pckA (Phosphoenolpyruvate carboxykinase (ATP)) in Bacteroides thetaiotaomicron

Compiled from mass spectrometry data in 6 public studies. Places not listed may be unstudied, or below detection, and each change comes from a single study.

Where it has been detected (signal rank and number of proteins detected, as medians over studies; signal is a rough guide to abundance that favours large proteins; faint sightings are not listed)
- cultured cells (Bacteroides thetaiotaomicron with Agathobacter rectalis)  no. 4 of 2000 (1 study)
- cultured cells  no. 4 of 1900 (4 studies, 2 to 7)

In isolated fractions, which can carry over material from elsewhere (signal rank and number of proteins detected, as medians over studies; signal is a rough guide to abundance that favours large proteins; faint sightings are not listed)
- cultured cells, membranes  no. 250 of 3200 (1 study)

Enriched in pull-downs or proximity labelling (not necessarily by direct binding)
- lysate of Bacteroides thetaiotaomicron grown on maltose | activity-based probe 2d pull-down vs no-probe DMSO control | quantified only in with probe (n=2)